## PF3D7_1470400 Mitochondrial pyruvate carrier in Plasmodium falciparum

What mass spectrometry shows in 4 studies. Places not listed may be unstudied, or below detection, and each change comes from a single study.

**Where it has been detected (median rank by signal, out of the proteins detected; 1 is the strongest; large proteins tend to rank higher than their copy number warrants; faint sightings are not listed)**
* cultured cells; no. 550 of 4200 (1 study)
* stage V gametocytes; no. 1500 of 2300 (1 study)
* gametocytes; no. 2400 of 4300 (1 study)
* asexual blood stage (Plasmodium falciparum with Homo sapiens); no. 3500 of 5900 (1 study)

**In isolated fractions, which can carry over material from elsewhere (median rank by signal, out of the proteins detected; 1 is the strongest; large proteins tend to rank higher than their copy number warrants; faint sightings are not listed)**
* gametocytes, 35-45% sucrose fraction; no. 250 of 1700 (1 study)
* gametocytes, 45-60% sucrose fraction; no. 330 of 1700 (1 study)

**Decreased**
* GID2 knockout vs wild type [Plasmodium falciparum parasites in cultured human red blood cells, whole cell lysate]: 1.7× (n=5)